PC 14:1_16:1

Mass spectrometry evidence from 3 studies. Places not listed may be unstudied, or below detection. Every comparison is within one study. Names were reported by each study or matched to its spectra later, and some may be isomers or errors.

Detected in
1771 cells (Canis lupus familiaris)  1 study
Abram cells (Canis lupus familiaris)  1 study
Bliley cells (Canis lupus familiaris)  1 study
CMT12 cells (Canis lupus familiaris)  1 study
CMT27 cells (Canis lupus familiaris)  1 study
Cindy-HSA cells (Canis lupus familiaris)  1 study
D17 cells (Canis lupus familiaris)  1 study
DH82 cells (Canis lupus familiaris)  1 study
Gracie cells (Canis lupus familiaris)  1 study
HMPOS cells (Canis lupus familiaris)  1 study
Jones cells (Canis lupus familiaris)  1 study
Nike cells (Canis lupus familiaris)  1 study
OS24 cells (Canis lupus familiaris)  1 study
OSA8 cells (Canis lupus familiaris)  1 study
PARKS cells (Canis lupus familiaris)  1 study
STSA-1 cells (Canis lupus familiaris)  1 study
Tyler1 cells (Canis lupus familiaris)  1 study
Yamane cells (Canis lupus familiaris)  1 study
dedifferentiated liposarcoma cells (Homo sapiens)  1 study
A549 cells (Homo sapiens)  1 study
A549 cells (Homo sapiens with Rickettsia parkeri)  1 study